# PHTF2, Protein PHTF2, Homo sapiens [Q8N3S3]

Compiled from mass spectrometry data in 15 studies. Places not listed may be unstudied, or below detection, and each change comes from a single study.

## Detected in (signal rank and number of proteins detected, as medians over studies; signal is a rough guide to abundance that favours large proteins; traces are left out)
- U2OS cells	#6000 of 8700 (1 study)

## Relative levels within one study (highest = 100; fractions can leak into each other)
- MDA-MB-157 cells 100, CAL-51 cells 90, T47D cells 88, HCC1419 cells 85, down to SUM149PT cells 55
- CCRF-SB cells 100, TALL-104 cells 83, COG-LL-356h cells 69, CCRF-HSB-2 cells 68, down to MOLT-14 cells 22

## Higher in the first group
- MLN4924 (2 µM, 6 h) vs DMSO [human HEK293T cells]: quantified only in MLN4924 6 h (n=3)
- MLN4924 (2 µM, 24 h) vs DMSO [human HEK293T cells]: quantified only in MLN4924 24 h (n=3)
- DMAG-17 (3 days) vs untreated [proliferative early-passage human IMR90 lung fibroblasts]: 1.8-fold (n=3)
- serum starvation (0.01% FBS, 1 day) vs complete medium [proliferative early-passage human IMR90 lung fibroblasts]: 1.7-fold (n=3)
- day 6 vs day 0 of neuronal differentiation [H9 human embryonic stem cells differentiating into induced neurons by NGN2 induction]: 1.5-fold (n=2)
- day 8 vs day 0 of neuronal differentiation [H9 human embryonic stem cells differentiating into induced neurons by NGN2 induction]: 1.5-fold (n=2)
- day 10 vs day 0 of neuronal differentiation [H9 human embryonic stem cells differentiating into induced neurons by NGN2 induction]: 1.7-fold (n=2)
- day 12 vs day 0 of neuronal differentiation [H9 human embryonic stem cells differentiating into induced neurons by NGN2 induction]: 1.9-fold (n=2)
- A-83-01 vs no inhibitor, both with TGFb [human LX2 hepatic stellate cells]: 1.9-fold (n=3)
- palbociclib (7 days) vs DMSO, in serum-containing medium [human MDA-MB-231 breast cancer cells]: 1.5-fold (n=2)
- palbociclib (7 days) vs DMSO, serum-free medium for the last 24 h [human MDA-MB-231 breast cancer cells]: 1.5-fold (n=3)
- vvDD-IL15 vaccinia virus infection vs mock [human PANC-1 pancreatic carcinoma cells]: 1.4-fold (n=4)
- vvDD-IL2 vaccinia virus infection vs mock [human PANC-1 pancreatic carcinoma cells]: 1.5-fold (n=4)
- PRLX-93936 (500 nM, 10 h) vs DMSO [human PANC-1 pancreatic cancer cells]: 1.8-fold (n=3)

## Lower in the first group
- CD44 siRNA knockdown vs control [human BT-20 breast cancer cells]: 1.4-fold (n=3)
- Torin vs DMSO [cultured human cells (FamB set)]: 1.5-fold (n=4)
- long-term estrogen deprivation vs parental regular medium [human MCF7 breast cancer cells]: 1.8-fold (n=3)
- IFN-γ (24 h) vs no IFN-γ, both with PTP4A1 siRNA [human NCI-H1944 lung adenocarcinoma cells]: 1.4-fold (n=3)
- IFN-γ (48 h) vs no IFN-γ, both with PTP4A1 siRNA [human NCI-H1944 lung adenocarcinoma cells]: 1.4-fold (n=3)
- differentiation for 10 days vs undifferentiated, wild type [human SH-SY5Y neuroblastoma cells]: 1.7-fold (n=3)

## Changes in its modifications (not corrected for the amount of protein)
- S279 phosphorylation (Q8N3S3): vvDD-IL2 vaccinia virus infection vs mock [human PANC-1 pancreatic carcinoma cells]: 1.4-fold higher (n=4)